Title: Os01g0574600 – Os01g0574600 protein, Oryza sativa

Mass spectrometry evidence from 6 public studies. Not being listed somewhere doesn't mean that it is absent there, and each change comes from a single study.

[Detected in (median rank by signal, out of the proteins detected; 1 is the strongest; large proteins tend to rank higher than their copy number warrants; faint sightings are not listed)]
* seedling | no. 1300 of 4200 (1 study)
* leaf | no. 2100 of 7700 (4 studies, 890 to 2200)
* shoot | no. 1600 of 4300 (1 study)
* shoot (Oryza sativa with Rhizoctonia solani) | no. 1700 of 4300 (1 study)
* seed | no. 3900 of 6000 (1 study)

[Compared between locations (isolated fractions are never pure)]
* seed vs leaf [Oryza sativa]: 2.6-fold lower (n=3)